# cyp-25a3 (CYtochrome P450 family) in Caenorhabditis elegans

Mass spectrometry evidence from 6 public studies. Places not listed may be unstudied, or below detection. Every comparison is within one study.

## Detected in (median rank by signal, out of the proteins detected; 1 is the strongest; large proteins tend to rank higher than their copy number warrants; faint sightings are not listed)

- whole animal: no. 1500 of 6000 (1 study)
- young adult: no. 2000 of 4900 (1 study)

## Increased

- tif-1A RNAi vs control RNAi at adult day 12, in whole adult Caenorhabditis elegans worms fed E. coli HT115: 1.5x (n=5)

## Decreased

- UV-B (60 mJ/cm2, 6 h) vs mock treatment, in whole L1 larvae of Caenorhabditis elegans (wild type N2): 2x (n=5)
- UV-B (60 mJ/cm2, 6 h) vs mock treatment, in whole L1 larvae of Caenorhabditis elegans lin-52(n771) mutants: 1.7x (n=5)
- L3 larvae (exiting dauer) vs dauer larvae, in whole daf-2(e1370) mutant Caenorhabditis elegans larvae: quantified only in dauer (n=3)
- day 6 vs day 0, wild type, in insoluble protein aggregates from Caenorhabditis elegans: 3.9x (n=3)
- adult day 12 vs adult day 2, both control RNAi, in whole adult Caenorhabditis elegans worms fed E. coli HT115: 2.2x (n=5)